Polar plasma metabolites in former smokers versus never-smokers from the COPDGene cohort (human)

COPDGene enrolled adults aged 45 to 80 with at least ten pack-years of smoking, plus age- and sex-matched never-smokers, to study chronic obstructive pulmonary disease. Plasma from two clinical centres, collected at the five-year visit, was profiled by an untargeted hydrophilic-interaction, negative-ion assay. Here former smokers, who include people with and without COPD, are compared with never-smokers.

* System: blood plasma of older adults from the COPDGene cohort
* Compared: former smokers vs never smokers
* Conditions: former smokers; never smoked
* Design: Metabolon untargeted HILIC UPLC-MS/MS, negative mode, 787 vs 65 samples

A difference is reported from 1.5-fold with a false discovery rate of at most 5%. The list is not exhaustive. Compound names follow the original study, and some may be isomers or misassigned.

Of 77 compounds tested, 2 were higher and 1 lower in “former smokers” than in “never smoked”.

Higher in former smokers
* Quinic acid: 2-fold, 608/787 agree
* Citraconic acid or Glutaconic acid: 1.6-fold, 551/787 agree

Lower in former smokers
* 2-Isopropylmalic acid: 1.8-fold, 622/787 agree

Quinic acid, which comes mainly from coffee and plant foods and is also handled by gut microbes, is higher in former smokers. 2-Isopropylmalic acid, a microbial or plant-derived leucine precursor, is lower. Both may reflect differences in diet or gut microbes between the groups, although an effect of past smoking cannot be excluded in this observational comparison.